# OPA1 Dynamin-like GTPase OPA1, mitochondrial, Felis catus

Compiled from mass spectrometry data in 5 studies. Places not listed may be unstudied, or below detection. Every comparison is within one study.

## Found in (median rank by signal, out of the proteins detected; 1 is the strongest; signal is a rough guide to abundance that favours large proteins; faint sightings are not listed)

- brain | #140 of 1300 (1 study)
- renal medulla | #260 of 2400 (1 study)
- renal cortex | #270 of 2600 (1 study)
- oocytes | #330 of 3200 (1 study)
- heart | #280 of 530 (1 study)
- connective tissue | #530 of 1800 (1 study)
- skeletal muscle | #980 of 2100 (1 study)